# Tc00.1047053507923.10, L-threonine 3-dehydrogenase, putative, Trypanosoma cruzi

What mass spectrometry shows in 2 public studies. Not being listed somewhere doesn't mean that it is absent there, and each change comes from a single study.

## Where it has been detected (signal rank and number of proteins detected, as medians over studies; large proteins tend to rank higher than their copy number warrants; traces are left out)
epimastigotes; rank 530 of 7500 (1 study)
trypomastigotes; rank 500 of 3400 (1 study)
amastigotes; rank 640 of 4700 (1 study)
cultured cells; rank 660 of 1900 (1 study)